Mus musculus Cytochrome P450 2C54 (Cyp2c54)

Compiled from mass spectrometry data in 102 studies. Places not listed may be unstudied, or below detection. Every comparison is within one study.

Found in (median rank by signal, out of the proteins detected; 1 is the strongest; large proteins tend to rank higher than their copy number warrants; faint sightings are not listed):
liver [#640 of 4500 (87 studies, middle half 400 to 1100)]
hepatocytes [#740 of 3900 (5 studies, 180 to 1700)]
primary hepatocytes [#990 of 4900 (2 studies, 810 to 1200)]
astrocytes [#3800 of 6100 (1 study)]
subcutaneous adipose tissue [#5200 of 8700 (1 study)]
liver sinusoidal endothelial cells [#4500 of 6500 (1 study)]
colon epithelial cells [#4700 of 6800 (1 study)]

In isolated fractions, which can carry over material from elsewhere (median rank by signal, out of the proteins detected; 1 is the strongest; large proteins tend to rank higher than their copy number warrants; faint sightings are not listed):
liver, nuclear extract [#86 of 6500 (1 study)]
lung, nuclear extract [#250 of 7400 (1 study)]
primary hepatocytes, insoluble fraction [#240 of 2200 (1 study)]
liver, cytoplasm [#470 of 6600 (1 study)]
liver, mitochondria [#270 of 2200 (5 studies, 220 to 480)]
liver, membranes [#310 of 2400 (1 study)]
kidney, nuclear extract [#1000 of 7200 (1 study)]

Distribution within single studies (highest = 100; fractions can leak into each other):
liver 100, brain 13, kidney 11
liver 100

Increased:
NPLC0393 vs no NPLC0393, both with CCl4, in liver of male C57BL/6 mice: 2.8× (n=3)
4 weeks vs 1 week of age, in liver of C57BL/6J mice: 14× (n=10)
p62 S351A knock-in vs p62 wild type, both with hepatocyte Atg7 knockout, in cytoplasmic fraction of livers from 3-month-old C57BL/6 mice: 21×
p62 T352A knock-in vs p62 wild type, both with hepatocyte Atg7 knockout, in cytoplasmic fraction of livers from 3-month-old C57BL/6 mice: 59×
HCC recurrence vs no recurrence, in distant normal liver tissue of mice with hepatocellular carcinoma: 1.8× (n=7)
24 h 2D culture of primary hepatocytes vs whole liver, in primary hepatocytes isolated from liver of adult male C57BL/6NTac mice and 2D-cultured vs liver of adult male C57BL/6NTac mice: 2× (n=8)

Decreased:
DEN-induced tumor vs saline-treated liver, in mitochondria isolated from liver of adult C3H/HeJ mice: 7.7× (n=8)
DEN-induced tumor vs nontumor tissue of DEN-treated mice, in mitochondria isolated from liver of adult C3H/HeJ mice: 5.3× (n=9)
hepatocyte-specific HyD-LIR-Venus expression (Alb-Cre) vs HyD-LIR flox/flox control without Cre, in livers of 5-week-old HyD-LIR flox/flox mice: 5.3×
Apc/Smad4 intestinal cancer cachexia vs wild-type littermates, females, in liver of C57BL/6N-background mice: 2.6× (n=2)
Apc/Smad4 intestinal cancer cachexia vs wild-type littermates, males, in liver of C57BL/6N-background mice: 2.2× (n=2)
SEKI melanoma xenograft cachexia vs tumour-free controls, females, in liver of BALB/c nude mice: 2× (n=2)
SEKI melanoma xenograft cachexia vs tumour-free controls, males, in liver of BALB/c nude mice: 1.4× (n=2)
CCl4 vs olive oil control, in liver of male C57BL/6 mice: 3.6× (n=3)
hepatocyte Tsc1 knockout with RagA GTP vs wild type, in livers of adult female mice after 24 h fasting: 2.7× (n=4)
advanced NASH (fibrotic) vs normal, in liver of mice: 4.2× (n=8)
high-fat diet vs regular chow diet, 3 months, in liver of Ldlr-deficient mice: 1.9× (n=6)
high-fat diet vs regular chow diet, 6 months, in liver of Ldlr-deficient mice: 3.5× (n=6)
liver-specific Lonp1 knockout vs wild type, in liver of mice: 26× (n=3)
hepatocyte-specific Atg7 knockout vs control, in cytoplasmic fraction of livers from 3-month-old C57BL/6 mice: 62×
long-acting glucagon analogue vs vehicle, chow diet, in liver of mice: 15× (n=4)
long-acting glucagon analogue vs vehicle, wild type on high-fat diet, in liver of mice: 6.7× (n=4)
with gut microbiota vs germ-free, both fed borage oil diet, in liver of mice: 1.9× (n=5)
with gut microbiota vs germ-free, both fed echium oil diet, in liver of mice: 1.7× (n=5)
high-fat diet vs normal chow diet, in liver of mice: 3.5× (n=8)

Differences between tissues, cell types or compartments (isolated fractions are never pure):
kidney vs liver, ZT4, in Mus musculus nuclear extract: 46× lower (n=3)
kidney vs liver, ZT7, in Mus musculus nuclear extract: 490× lower (n=3)
kidney vs liver, ZT10, in Mus musculus nuclear extract: 450× lower (n=3)
lobule layer 8 vs lobule layer 1, in hepatocytes sorted by CD73 and E-cadherin from mouse liver: 22× lower (n=5)
liver vs brain, in Mus musculus: 7.9× higher (n=2)
lung vs liver, in Mus musculus membranes: quantified only in Liver untreated (n=3)
lung vs liver, ZT7, in Mus musculus nuclear extract: 23× lower (n=3)
lung vs liver, ZT10, in Mus musculus nuclear extract: quantified only in Liver ZT10 (n=3)